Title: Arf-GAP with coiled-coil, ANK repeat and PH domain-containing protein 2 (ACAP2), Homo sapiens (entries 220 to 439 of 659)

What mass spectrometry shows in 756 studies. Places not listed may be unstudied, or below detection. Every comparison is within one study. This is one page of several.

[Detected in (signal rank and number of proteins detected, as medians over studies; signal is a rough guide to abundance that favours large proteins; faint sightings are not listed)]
cancer cell lines  #2600 of 6900 (2 studies, 2200 to 3000)
HFF-1 cells (Homo sapiens with Monkeypox virus)  #1800 of 3000 (1 study)
A673 cells  #2400 of 5900 (2 studies, 2300 to 2600)
myospheres  #1600 of 2500 (1 study)
MUTZ-3 cells  #2100 of 4200 (1 study)
OCI-AML3 cells  #2100 of 4300 (3 studies, 1400 to 2400)
lung microvascular endothelial cells  #2200 of 4600 (1 study)
skin  #2100 of 4200 (6 studies, 1700 to 2900)
SW480 cells  #2800 of 7400 (6 studies, 1500 to 4400)
mature monocyte-derived dendritic cells (Homo sapiens with human herpesvirus 2)  #2000 of 3800 (1 study)
EA.hy926 cells  #2900 of 7900 (2 studies, 2700 to 3100)
1321N1 cells  #3300 of 11000 (1 study)
AMO-1 cells  #1700 of 2600 (1 study)
HK-2 cells (Homo sapiens with Severe acute respiratory syndrome coronavirus 2)  #2100 of 4300 (1 study)
Kasumi-1 cells  #2200 of 4500 (3 studies, 1300 to 2600)
melanoma  #2800 of 7300 (3 studies, 2700 to 3100)
SKM-1 cells  #2500 of 6000 (1 study)
BT-474 cells  #2500 of 5800 (4 studies, 1700 to 3500)
chronic lymphocytic leukemia cells  #2000 of 3800 (3 studies, 1500 to 2400)
internal thoracic artery endothelial cells  #1800 of 3000 (1 study)
skin mast cells  #1800 of 2900 (1 study)
adipose tissue mast cells  #1800 of 3000 (1 study)
Tig120 fibroblasts  #1900 of 3500 (1 study)
lung  #2800 of 7300 (4 studies, 1900 to 3200)
AML cells  #2500 of 5800 (4 studies, 1300 to 3400)
KM12 cells  #2200 of 4300 (1 study)
cancer-associated fibroblasts  #2700 of 6700 (2 studies, 2600 to 2800)
PC-3 cells  #2500 of 5800 (10 studies, middle half 2300 to 2800)
HEK293A cells  #2200 of 4400 (1 study)
hTERT RPE-1 cells  #2900 of 7800 (2 studies, 2300 to 3600)
testis  #2500 of 5700 (1 study)
NB1 cells  #3000 of 8300 (2 studies, 2600 to 3500)
Ewing sarcoma xenograft tumors (Homo sapiens with Mus musculus)  #2500 of 5600 (1 study)
BT40 cells  #2300 of 4600 (1 study)
glioblastoma cells  #2900 of 7200 (3 studies, 2200 to 4400)
ARPE-19 cells  #3100 of 8300 (1 study)
aortic endothelial cells  #2600 of 6100 (2 studies, 1800 to 3500)
skull  #2400 of 5100 (1 study)
UPMD2 cells  #1900 of 3200 (1 study)
MCF-7 cells  #2700 of 6400 (19 studies, middle half 2300 to 3000)
U251 cells  #2500 of 5400 (3 studies, 2300 to 3100)
A431 cells  #3000 of 7900 (3 studies, 2700 to 5100)
anterior lens capsule  #2500 of 5500 (1 study)
Burkitt lymphoma tumor  #2400 of 4900 (1 study)
SW480 and SW620 cells  #2100 of 3700 (1 study)
cartilage chondrocytes  #1900 of 3100 (1 study)
ovarian carcinoma  #2300 of 4400 (1 study)
RPMI-8226 cells  #2700 of 6200 (2 studies, 2400 to 3000)
PLB-985 cells  #2700 of 5900 (1 study)
iPSC-derived cardioids  #2300 of 4600 (1 study)
NCI-H660 cells  #3400 of 9500 (1 study)
pelvis  #2600 of 5400 (1 study)
iPSC-derived neuronal cells  #3100 of 7600 (1 study)
myoblasts  #2000 of 3400 (1 study)
skin organoid epidermis  #3000 of 7100 (1 study)
HPAF-II cells  #2200 of 3800 (2 studies, 1900 to 2500)
KYSE-270 cells  #3200 of 8300 (1 study)
MDA-MB-231 cells  #2800 of 6400 (14 studies, middle half 2600 to 3200)
medulloblastoma tumor  #3200 of 8300 (1 study)
DKFZ-BT40 cells  #2700 of 5600 (1 study)
T24 cells  #3100 of 7700 (2 studies)
TT cells  #3200 of 8100 (1 study)
white matter  #2900 of 6900 (1 study)
head and neck squamous cell carcinoma tumor  #3400 of 9200 (1 study)
SiHa cells (Homo sapiens with Human papillomavirus type 16)  #2200 of 3900 (1 study)
MelJuSo cells  #2900 of 6700 (1 study)
kidney cortex  #2800 of 6200 (1 study)
HMy2.C1R cells  #3100 of 7700 (1 study)
MV4-11 cells  #2900 of 6700 (5 studies, 2600 to 3200)
pancreatic duct-like organoids  #2500 of 5000 (2 studies, 1700 to 3400)
colon mucosa  #2400 of 4600 (2 studies, 2300 to 2600)
limbal epithelial stem cells  #2300 of 4100 (1 study)
DAOY cells  #2800 of 5900 (2 studies, 2600 to 3000)
breast tumor  #2700 of 5800 (2 studies, 2600 to 2900)
spleen  #2100 of 3200 (1 study)
trophectoderm-like cells  #3400 of 8600 (1 study)
HCT116 cells  #2900 of 6300 (21 studies, middle half 2300 to 3100)
CA1 region of hippocampus  #2600 of 5300 (1 study)
Calu-3 cells  #3100 of 7400 (2 studies, 2400 to 3800)
coronary artery smooth muscle cells  #2200 of 3600 (2 studies)
myoblasts (Homo sapiens with Zika virus)  #2100 of 3300 (1 study)
OE19 cells  #2100 of 3200 (1 study)
PL-21 cells  #2800 of 5700 (1 study)
peripheral blood leukocytes  #2300 of 4100 (1 study)
A375 cells  #3300 of 8000 (4 studies, 3000 to 5100)
iPSC-derived astrocytes (Homo sapiens with JC polyomavirus)  #3200 of 7600 (1 study)
NB4 cells  #2600 of 4900 (2 studies, 2300 to 2900)
LX-2 cells  #3100 of 7300 (2 studies, 3000 to 3300)
cardiac endothelial cells  #3400 of 8400 (1 study)
pancreatic islets  #2800 of 5800 (2 studies, 2200 to 3400)
luminal progenitor cells  #2800 of 5800 (1 study)
cultured cancer cells  #3400 of 8300 (1 study)
induced pluripotent stem cells  #3300 of 7800 (11 studies, middle half 3000 to 4100)
blood  #2200 of 3400 (1 study)
HEL cells  #2700 of 5500 (1 study)
blood outgrowth endothelial cells  #3400 of 8300 (1 study)
frontal cortex  #2800 of 5500 (2 studies, 1800 to 3800)
CaOV3 cells  #2600 of 5000 (1 study)
hippocampus  #2600 of 4700 (2 studies, 2500 to 2600)
embryonic stem cells  #3400 of 8100 (4 studies, 2400 to 3900)
glioblastoma stem cells  #2200 of 3400 (1 study)
MFM223 and MDA-MB-231 cells  #3100 of 6900 (1 study)
Caco-2 cells (Homo sapiens with Severe acute respiratory syndrome coronavirus 2)  #2700 of 5200 (3 studies, 2200 to 3200)
HUVEC  #3200 of 7500 (4 studies, 2900 to 3500)
K562 cells  #3100 of 6900 (17 studies, middle half 2200 to 3400)
CD34+ bone marrow cells  #2400 of 4100 (1 study)
ovarian tumor  #3200 of 7300 (3 studies, 3100 to 3700)
UT-7 cells  #2900 of 5900 (1 study)
iPSC-derived astrocytes  #3100 of 6900 (2 studies, 2000 to 4200)
conventional CD4+ T cells  #2000 of 3000 (1 study)
kidney tubules  #2600 of 5000 (1 study)
left atrium  #2700 of 5300 (1 study)
SET-2 cells  #2900 of 5900 (1 study)
carotid atherosclerotic plaque  #2500 of 4400 (1 study)
breast  #3100 of 6600 (2 studies, 2200 to 3900)
MOLM-13 cells  #3300 of 7600 (2 studies, 3200 to 3400)
liver metastasis  #3200 of 7000 (1 study)
entorhinal cortex  #2600 of 4800 (1 study)
liver endothelial cells  #3500 of 8400 (1 study)
BE(2)-C cells  #2800 of 5400 (2 studies, 2000 to 3600)
bone marrow plasma cells  #2400 of 3900 (1 study)
intestinal epithelial cell monolayers  #2800 of 5500 (1 study)
CD4+ CAR-T cells  #2700 of 5100 (1 study)
kidney  #2500 of 4500 (3 studies, 2000 to 3600)
peripheral blood AML blasts  #2800 of 5500 (1 study)
PNT1A cells  #2800 of 5300 (1 study)
Merkel cell carcinoma xenograft tumor (Homo sapiens with Mus musculus)  #4000 of 11000 (1 study)
colorectal tumor  #3100 of 6600 (2 studies, 2100 to 4100)
pancreatic cancer cells  #3200 of 7000 (2 studies, 2300 to 4100)
valve interstitial cells  #3300 of 7600 (1 study)
induced regulatory T cells  #2300 of 3500 (1 study)
colon cancer cells  #3000 of 6100 (1 study)
thyroid gland  #2400 of 4000 (1 study)
PSN1 cells  #3700 of 8900 (1 study)
meibomian gland carcinoma cells  #2400 of 3800 (1 study)
subcutaneous adipose tissue  #2400 of 3900 (1 study)
MOLT-16 cells  #2300 of 3400 (1 study)
KG-1a cells  #3000 of 6000 (1 study)
peripheral blood leukemia cells  #2900 of 5600 (3 studies, 2500 to 3000)
MCF10A cells  #3300 of 7300 (4 studies, 2000 to 3600)
SK-N-BE(2) cells  #3200 of 6800 (2 studies, 2700 to 3800)
nasal epithelium ALI culture  #2600 of 4300 (1 study)
transplanted colon organoids  #2700 of 4700 (1 study)
SW620 cells  #3200 of 6800 (3 studies, 2600 to 4100)
451Lu cells  #2500 of 4000 (1 study)
brain organoids (Homo sapiens with Oropouche virus)  #2900 of 5200 (1 study)
22Rv1 cells  #3100 of 6300 (4 studies, 1500 to 3600)
OVSAHO cells  #2800 of 5000 (1 study)
coronary artery endothelial cells  #2500 of 3900 (2 studies, 2100 to 2900)
DLD-1 cells  #3500 of 7800 (4 studies, 1600 to 5300)
colon goblet cells  #3300 of 6800 (1 study)
lung endothelial cells  #3700 of 8500 (1 study)
tumor-associated macrophages  #2700 of 4700 (2 studies, 1800 to 3600)
HFF-1 cells  #2700 of 4700 (4 studies, 1800 to 3600)
HEL92.1.7 cells  #3100 of 5800 (1 study)
KM12C cells  #3300 of 6800 (1 study)
LP-1 cells  #3600 of 8100 (1 study)
Huh1 cells  #3100 of 5900 (2 studies, 2100 to 4000)
dermal lymphatic endothelial cells  #2700 of 4600 (1 study)
bronchial epithelial cells (Homo sapiens with Severe acute respiratory syndrome-related coronavirus)  #3000 of 5400 (1 study)
NIH:OVCAR-3 cells  #2800 of 4900 (1 study)
brain microvascular endothelial cells  #2900 of 5300 (3 studies, 2800 to 4000)
HPNE cells  #2800 of 4900 (1 study)
perirhinal cortex  #2800 of 4900 (1 study)
liver  #3300 of 6500 (4 studies, 2300 to 4400)
OV81.2 cells  #3400 of 7200 (1 study)
prostate cancer cells  #3700 of 8400 (2 studies, 3500 to 3800)
keratinocytes  #2600 of 4200 (3 studies, 2500 to 2800)
liver spheroids  #3100 of 5900 (1 study)
MM6 cells  #3100 of 5900 (1 study)
DKFZ-BT66 cells  #3100 of 5700 (1 study)
trophoblast stem cells  #2900 of 5200 (2 studies, 2800 to 3100)
MEG-01 cells  #3500 of 7300 (2 studies, 2100 to 4800)
iPS cells  #3400 of 7100 (2 studies, 2700 to 4200)
nasal epithelium ALI culture (Homo sapiens with Severe acute respiratory syndrome coronavirus 2)  #2700 of 4300 (1 study)
brain  #3000 of 5500 (2 studies, 2900 to 3200)
liver sinusoidal endothelial cells  #3400 of 6800 (1 study)
skin tumor  #3300 of 6500 (1 study)
LNCaP cells  #3300 of 6300 (5 studies, 2700 to 3800)
GAMG cells  #3400 of 7000 (2 studies)
brain endothelial cells  #3800 of 8500 (1 study)
LOUCY cells  #2500 of 3600 (1 study)
exocrine pancreas  #3400 of 6700 (1 study)
HaCaT cells  #3500 of 7100 (4 studies, 2700 to 4200)
cerebral cortex  #3300 of 6200 (2 studies, 3000 to 3500)
OPM-2 cells  #3800 of 8100 (1 study)
KM12SM cells  #3400 of 6700 (1 study)
HAP1 cells  #3500 of 7100 (10 studies, middle half 3200 to 4000)
thoracic aorta  #3500 of 6800 (1 study)
CD8+ CAR-T cells  #3400 of 6400 (1 study)
fibroblasts (Homo sapiens with Human betaherpesvirus 5)  #3500 of 6900 (1 study)
SK-N-SH cells (Homo sapiens with Severe acute respiratory syndrome coronavirus 2)  #2900 of 4600 (1 study)
HaCaT cells (Homo sapiens with Human alphaherpesvirus 1)  #3200 of 5800 (1 study)
temporal cortex  #2900 of 4800 (2 studies, 2700 to 3100)
HT-29 cells  #3800 of 8300 (4 studies, 1700 to 4800)
colorectal cancer organoids  #3400 of 6300 (2 studies, 2700 to 4000)
BLM cells  #3700 of 7700 (1 study)
VL-17A cells  #3300 of 6100 (1 study)
SK-OV-3 cells  #3000 of 4800 (1 study)
medulloblastoma  #3700 of 7700 (2 studies, 3200 to 4300)
cerebellum  #2600 of 3700 (1 study)
right atrium  #3100 of 5200 (2 studies)
prostate cancer organoids  #3600 of 7100 (1 study)
endothelial colony forming cells  #3900 of 8300 (1 study)
MAST109 cells  #4000 of 8700 (1 study)
A549 cells (Homo sapiens with Influenza A virus)  #4000 of 8800 (2 studies, 2800 to 5300)
A549-hACE2 cells (Homo sapiens with Severe acute respiratory syndrome coronavirus 2)  #3500 of 6700 (1 study)
HEK293T cells  #3700 of 7200 (18 studies, middle half 3200 to 4100)
EOL-1 cells  #3300 of 5900 (1 study)
HEK293 cells  #3700 of 7400 (20 studies, middle half 3300 to 4600)
left ventricle  #3100 of 5000 (1 study)
KURAMOCHI cells  #3100 of 5100 (1 study)
SK-MEL-239 cells  #3000 of 4700 (1 study)
EBC-1 cells  #3700 of 7100 (1 study)
colon  #2900 of 4400 (5 studies, 1800 to 3000)
iPSC-derived myoblasts  #3300 of 5700 (1 study)
Huh7 cells (Homo sapiens with MERS coronavirus)  #3600 of 6900 (1 study)
UM-UC-3 cells  #3100 of 5200 (1 study)
NCI-H1975 cells  #3900 of 7900 (1 study)
A549-hACE2 cells  #3600 of 6700 (1 study)